**Proteome of whole zebrafish embryos at 72 hours post-fertilization (vehicle control) [1-239 of 479]**

Wild-type AB strain zebrafish embryos were sorted at 24 hours post-fertilization and kept in vehicle-containing E3 medium for three days. They served as untreated controls in a study of doxorubicin cardiovascular toxicity and of PTUPB, a dual inhibitor of soluble epoxide hydrolase and cyclooxygenase-2. Pools of whole embryos were homogenized in RIPA buffer, and the soluble extract left after centrifugation was analysed.

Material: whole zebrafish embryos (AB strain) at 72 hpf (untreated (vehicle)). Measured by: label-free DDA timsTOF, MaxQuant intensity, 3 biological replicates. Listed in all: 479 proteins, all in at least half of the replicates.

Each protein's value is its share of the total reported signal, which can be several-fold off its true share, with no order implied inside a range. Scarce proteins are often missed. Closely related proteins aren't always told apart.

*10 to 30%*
Gene name,Accession
LOC110438452,A0A8M9PW60

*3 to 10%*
Gene,Accession,Name
vtg1,Q1LWN2,Vitellogenin 1
vtg2,Q1MTC4,Vitellogenin 2
vtg5,A0A8M1N6R0,Vitellogenin 5 precursor
vtg6,A0A8M1NG90,Vitellogenin 6 precursor

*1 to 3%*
Gene,Accession,Protein
actba,Q7ZVI7,"Actin, cytoplasmic 1"
actc1b,Q9I8V1,"Actin, alpha cardiac muscle 1"
apoa1a,O42363,Apolipoprotein A-Ia
apobb.1,A0A8M2B7H0,"Apolipoprotein Bb, tandem duplicate 1 isoform X1"
atp2a1,Q642Z0,Calcium-transporting ATPase
cct5,Q6NVI6,T-complex protein 1 subunit epsilon
ckma,A2BHA3,creatine kinase
cyt1,Q9PWD8,Type I cytokeratin
krt4,F1QK60,Keratin 4
pvalb1,Q804W0,Parvalbumin
pvalb2,Q9I8V0,Parvalbumin-2
tubb4b,Q6P5M9,Tubulin beta chain
vtg3,F1QQQ3,"Vitellogenin 3, phosvitinless"
vtg4,A0A8M1NAN4,Vitellogenin 4 precursor
vtg7,A3KMS4,Vitellogenin 7 precursor

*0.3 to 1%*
Gene,Accession,Protein name
apoa1b,A0A0R4IKF0,Apolipoprotein A-Ib
apoc1,E9QDI1,Apolipoprotein C-I
atp5fa1,Q08BA1,ATP synthase subunit alpha
bhmt,Q32LQ4,Betaine--homocysteine S-methyltransferase 1
ckmb,A8E5L0,creatine kinase
crygm2d4,Q15I85,Crygm2d3 protein
eef1a,Q92005,Elongation factor 1-alpha
eef2b,Q6P3J5,Elongation factor 2b
eno3,Q6TH14,Beta-enolase
gapdh,Q5XJ10,Glyceraldehyde-3-phosphate dehydrogenase
hbbe1.3,O93548,Embryonic 1 beta-globin
hsp90ab1,O57521,Heat shock protein HSP 90-beta
hspa8,Q90473,Heat shock cognate 71 kDa protein
hspa9,Q5XJ12,"Stress-70 protein, mitochondrial"
LOC570405,A0A8M6Z1M4,
mylpfa,O93409,"Myosin regulatory light chain 2, skeletal muscle isoform A"
si:ch73-368j24.13,A4FVM2,Histone H2A
tfa,B8JL43,Serotransferrin
tmsb4x,Q45QT2,Thymosin beta
zgc:112234,Q5BJA5,Histone H2B 1/2

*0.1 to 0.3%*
Gene,Accession,Name
actn3b,Q8AX99,Actinin alpha 3b
aldh7a1,Q803R9,aldehyde dehydrogenase (NAD(+))
aldoab,Q6P043,Fructose-bisphosphate aldolase
apoa4b.1,Q3B7G4,Apolipoprotein A-IV
apoeb,O42364,Apolipoprotein Eb
atp5f1b,A8WGC6,ATP synthase subunit beta
calm1a,Q6PI52,Calmodulin
crybb1,Q6DGZ8,Beta-crystallin B1
dpysl3,Q52PJ5,Dihydropyrimidinase-related protein 3
eef1g,Q6PE25,Elongation factor 1-gamma
eif4a1a,Q802C9,RNA helicase
eno1a,A0A2R8Q1X2,phosphopyruvate hydratase
gstp1.2,Q9DDU5,Glutathione S-transferase
hbae1.1,Q7ZT21,Embryonic alpha globin e1
hsp90b1,Q7T3L3,Endoplasmin
hspd1,Q803B0,"60 kDa heat shock protein, mitochondrial"
idh2,Q7ZUP6,Isocitrate dehydrogenase
krt1-19e,Q1LXJ9,Keratin type 1 c19e
mdh2,Q7T334,Malate dehydrogenase
myhz1.2,A0A8M9QEC8,"Myosin, heavy polypeptide 1.2, skeletal muscle"
myl1,Q6P0G6,"Myosin, light chain 1, alkali; skeletal, fast"
mylz3,Q9I8U7,Fast skeletal muscle myosin light polypeptide 3
nme2b.2,Q7SXL4,Nucleoside diphosphate kinase
ppiaa,Q6TNR5,Peptidyl-prolyl cis-trans isomerase
prps1a,A0A8M3B9F9,Ribose-phosphate pyrophosphokinase 1
rpl12,Q7ZUG1,Large ribosomal subunit protein uL11
rpl7a,Q6PBZ1,60S ribosomal protein L7a
rplp2l,A7E2K4,Large ribosomal subunit protein P2
rps12,Q6PC90,40S ribosomal protein S12
rps18,Q8JGS9,Small ribosomal subunit protein uS13
rps21,Q7ZUG5,Small ribosomal subunit protein eS21
rps3,Q7ZVD9,DNA-(apurinic or apyrimidinic site) lyase
slc25a5,Q8JHI0,ADP/ATP translocase
tnnc2.2,Q9I8U8,"Troponin C, skeletal muscle"
tnnt3b,A8WGA6,Tnnt3b protein
tpma,P13104,Tropomyosin alpha-1 chain
tpt1,Q9DGK4,Translationally-controlled tumor protein homolog
tuba1c,B8A518,Tubulin alpha chain
ywhaba,Q5PRD0,14-3-3 protein beta/alpha-A

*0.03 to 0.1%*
Symbol,Accession,Protein name
actn4,A0A8M9QH30,Alpha-actinin-4
afp4,Q4L216,Antifreeze protein type IV
ahcy,Q803T5,Adenosylhomocysteinase
ak1,A0A8M2BGJ7,Adenylate kinase isoenzyme 1
aldh9a1a,Q7ZVB2,4-trimethylaminobutyraldehyde dehydrogenase A
aldob,Q8JH71,Fructose-bisphosphate aldolase B
anp32a,Q7ZUP0,Acidic leucine-rich nuclear phosphoprotein 32 family member A
anxa1c,Q804H0,Annexin
atic,B3DKL0,Bifunctional purine biosynthesis protein ATIC
atp1a3a,Q6P271,Sodium/potassium-transporting ATPase subunit alpha
cap1,Q6YBS2,Adenylyl cyclase-associated protein
cbx3a,F1QNF2,"Chromobox homolog 3a (HP1 gamma homolog, Drosophila)"
cct6a,Q7ZYX4,T-complex protein 1 subunit zeta
cct8,A0A0R4IJT8,T-complex protein 1 subunit theta
cfl1,Q6TH32,Cofilin-1
cirbpa,Q566W6,Cold-inducible RNA-binding protein A
cirbpb,A0A8M1N8U3,Cold inducible RNA binding protein b isoform 1
ckbb,Q8AY63,creatine kinase
cox4i1,Q6TNV0,Cytochrome c oxidase subunit 4
cox5aa,Q4VBU7,"Cytochrome c oxidase subunit 5A, mitochondrial"
cryba1b,Q6DGY4,"Crystallin, beta A1b"
cryba2a,Q6IQU2,Beta-crystallin A2
cryba4,Q52JI7,Beta-crystallin A4
crybb1l1,E7F8M1,Beta-crystallin B1
crygm2d1,B0S6M3,"Crystallin, gamma M2d1"
crygnb,Q6DGY7,Gamma-crystallin N-B
cyt1l,Q1LXJ7,"Type I cytokeratin, enveloping layer,-like"
dpysl2b,A0A8M2B1U6,Dihydropyrimidinase-related protein 2
dync1h1,Q2LEK1,Cytoplasmic dynein 1 heavy chain 1
eif2s3,F1QGW6,Eukaryotic translation initiation factor 2 subunit 3
fabp7a,Q9I8N9,"Fatty acid-binding protein, brain"
fetub,E7FE90,Fetuin B
fubp1,A0A8M3AZ76,Far upstream element-binding protein 1 isoform X4
gapdh-2,Q5MJ86,Glyceraldehyde-3-phosphate dehydrogenase 2
glud1b,Q6P3L9,glutamate dehydrogenase
gnb2l1,O42248,Small ribosomal subunit protein RACK1
got1,Q7ZUW8,Aspartate aminotransferase
gyg1a,Q803Q1,glycogenin glucosyltransferase
hbbe3,Q5BLF6,Hemoglobin beta embryonic-3
hmgb1a,Q6NX86,High mobility group box 1a
hnrnpa0a,F1QS28,Heterogeneous nuclear ribonucleoprotein A0a
hnrnpa0b,Q6NYW8,Heterogeneous nuclear ribonucleoprotein A0
hnrnpaba,Q6NYU8,Heterogeneous nuclear ribonucleoprotein A/B
hsp90a.1,Q90474,Heat shock protein HSP 90-alpha 1
hspa5,Q7SZD3,78 kDa glucose-regulated protein
krt18,Q7ZTS4,"Keratin, type I cytoskeletal 18"
krt5,F1QV31,Keratin 5
krt91,Q6DHB6,Keratin 91
ldhba,Q9PVK4,L-lactate dehydrogenase B-A chain
lmnb2,B3DFN3,Lamin-B2
matn4,Q5NJJ5,Matrilin-4
mdh1aa,A0A8M1P861,Malate dehydrogenase
msna,Q66I42,Moesin a
mthfd1b,Q7ZVV5,"C-1-tetrahydrofolate synthase, cytoplasmic"
myom2a,E7EYE1,Myomesin 2a
myom2b,A0A8M1RPD2,
naca,Q8JIU7,Nascent polypeptide-associated complex subunit alpha
ncl,F1R6L6,Nucleolin
ndrg2,Q5PR98,Protein NDRG2
ndufs1,Q5RKM2,"NADH-ubiquinone oxidoreductase 75 kDa subunit, mitochondrial"
p4hb,A0A0R4IPV5,Protein disulfide-isomerase
pabpc1a,F1QB54,Polyadenylate-binding protein 1A
paics,Q7ZUN6,Bifunctional phosphoribosylaminoimidazole carboxylase/phosphoribosylaminoimidazole succinocarboxamide synthetase isoform X2
pdia3,A0A8M1NXI0,Protein disulfide-isomerase
pdia4,Q1ECX9,Protein disulfide-isomerase A4
pfn2b,A0A0R4IPL1,Profilin
pgam1a,Q7SZR4,Phosphoglycerate mutase
pgk1,Q7ZV29,Phosphoglycerate kinase
prdx2,Q6DGJ6,Peroxiredoxin-2
psmd1,F1QK93,26S proteasome non-ATPase regulatory subunit 1
pvalb9,Q800A1,Parvalbumin
rab1ba,Q7ZUV5,Ras-related protein Rab-1A
ran,P79735,GTP-binding nuclear protein Ran
rbm4.3,A0A8M2BJM8,
rpl11,Q6IQI6,Large ribosomal subunit protein uL5
rpl13,Q90Z10,Large ribosomal subunit protein eL13
rpl19,Q6P5L3,Large ribosomal subunit protein eL19
rpl21,Q6IQQ0,60S ribosomal protein L21
rpl23a,Q6Q416,Large ribosomal subunit protein uL23
rpl24,Q8JGR4,Large ribosomal subunit protein eL24
rpl26,Q7SXA1,Large ribosomal subunit protein uL24
rpl27,Q7ZV82,Large ribosomal subunit protein eL27
rpl3,Q6Q418,Large ribosomal subunit protein uL3
rpl30,Q7ZUG6,Large ribosomal subunit protein eL30
rpl6,Q567N5,Large ribosomal subunit protein eL6
rpl7,Q6Q417,Large ribosomal subunit protein uL30
rplp0,Q9PV90,Large ribosomal subunit protein uL10
rps11,Q7ZV05,Small ribosomal subunit protein uS17
rps15a,Q6Q420,Small ribosomal subunit protein uS8
rps2,Q6NWC3,Small ribosomal subunit protein uS5
rps20,Q6P6E7,Small ribosomal subunit protein uS10
rps28,Q6PBK3,Small ribosomal subunit protein eS28
rps3a,Q6PBY1,Small ribosomal subunit protein eS1
rps4x,Q642H9,Small ribosomal subunit protein eS4
rps5,Q6PC80,Small ribosomal subunit protein uS7
rps7,P62084,Small ribosomal subunit protein eS7
rps8,P62247,Small ribosomal subunit protein eS8
serbp1a,F1Q5Q3,SERPINE1 mRNA-binding protein 1 isoform X1
serpinh1b,F1QQ04,Serpin H1
setb,Q6TGU0,Myeloid leukemia-associated SET translocation protein
si:ch211-113a14.18,R4GEY3,Histone H1
si:ch73-368j24.12,A0A140LH63,Histone H1
slc25a3b,Q7ZV45,Solute carrier family 25 member 3
sptan1,A0A8M9PQF2,"Spectrin alpha chain, non-erythrocytic 1"
sumo3l/sumo3,Q6NV25,Small ubiquitin-related modifier 3-like
tcp1,Q9W792,T-complex protein 1 subunit alpha
tktb,Q6PHI8,transketolase
tln1,A0A8M9PTJ3,
tnni2a.4,A0A8M2BA47,"Troponin I type 2a (Skeletal, fast), tandem duplicate 4 isoform X1"
tnnt3a,A0A8M2BAI0,
tpi1b,Q90XG0,Triosephosphate isomerase B
ttn.1,A0A8M9QGA6,
tubb2b,A0A8M1N7Z8,Tubulin beta chain
uba1,A0A8M2B975,E1 ubiquitin-activating enzyme
uchl1,Q7ZTI4,Ubiquitin carboxyl-terminal hydrolase
uqcrc2b,Q6IQ59,"Cytochrome b-c1 complex subunit 2, mitochondrial"
vcp,Q7ZU99,Transitional endoplasmic reticulum ATPase
wu:fj22d03,A0A8M9PYS6,Uncharacterized protein isoform X1
ywhabl,Q6P102,"Tyrosine 3-monooxygenase/tryptophan 5-monooxygenase activation protein, beta polypeptide like isoform X1"
ywhae1,Q7ZW20,14-3-3 protein epsilon
ywhae2,Q5CZQ1,14-3-3 protein epsilon
ywhaqb,Q803M8,14-3-3 protein theta
zgc:171772,A7YY10,60S ribosomal protein L37a

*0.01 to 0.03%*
Gene name,Accession,Description
apoba,A0A8N7T7N7,Apolipoprotein B-100
atp5f1c,A0A8M1P526,ATP synthase subunit gamma
atp5pf,Q6NYF7,"ATP synthase-coupling factor 6, mitochondrial"
c9,B8A565,Complement component C9
calr3a,Q6PE26,Calreticulin
cct4,Q6PH46,T-complex protein 1 subunit delta
crybb1l2,A7E2K5,"Crystallin, beta B1,-like 2"
ctnna1,Q9PVF8,Catenin alpha-1
ddx5,F1Q5L6,RNA helicase
elavl1a,A0A8M2BIL8,ELAV-like protein
esd,Q567K2,S-formylglutathione hydrolase
etfb,Q7ZV76,Electron transfer flavoprotein subunit beta
flot2a,Q98TZ8,Flotillin-2a
gdi1,A2AR68,Rab GDP dissociation inhibitor
gfap,Q58EE9,Glial fibrillary acidic protein
hadhab,A3KMH5,enoyl-CoA hydratase
hnrnpa0l,Q7ZU48,"Heterogeneous nuclear ribonucleoprotein A0,-like"
hnrnpm,F1R2E0,Heterogeneous nuclear ribonucleoprotein M
hspa4a,Q7ZU46,Heat shock 70 kDa protein 4a
icn2,A3FKT8,Protein S100
khsrp,A4QP88,MGC163038 protein
krt8,Q6NWF6,"Keratin, type II cytoskeletal 8"
matn1,A5WWJ4,Matrilin-1
pcna,Q9PTP1,Proliferating cell nuclear antigen
pvalb4,Q6IMW7,Parvalbumin
rpl10,Q7ZV96,Large ribosomal subunit protein uL16
rpl13a,Q7ZUR9,Large ribosomal subunit protein uL13
rpl34,Q7ZWJ7,Large ribosomal subunit protein eL34
rps19,Q6PBW7,Small ribosomal subunit protein eS19
rps6,Q6DHL6,40S ribosomal protein S6
si:dkey-9l20.3,A0A8M9P5A5,
sod1,O73872,Superoxide dismutase [Cu-Zn]
syncrip,Q6NUZ3,Heterogeneous nuclear ribonucleoprotein Q
tpm3,A0A2R8Q650,Tropomyosin 3
uqcrc1,Q6PBH6,Mitochondrial-processing peptidase subunit beta
uqcrc2a,F1QJE0,Ubiquinol-cytochrome c reductase core protein 2a
zgc:114188,Q5BJA1,Small ribosomal subunit protein eS17

Vitellogenins from the yolk dominate the top of the list, which is expected because embryos at this stage still draw on maternally deposited yolk. Fast skeletal muscle proteins such as creatine kinase, parvalbumins and the SERCA1 calcium pump rank highly, along with epidermal keratins, lens crystallins and embryonic beta-globin, which reflects the mix of tissues in a whole larva. The top-ranked entry is an unnamed predicted gene.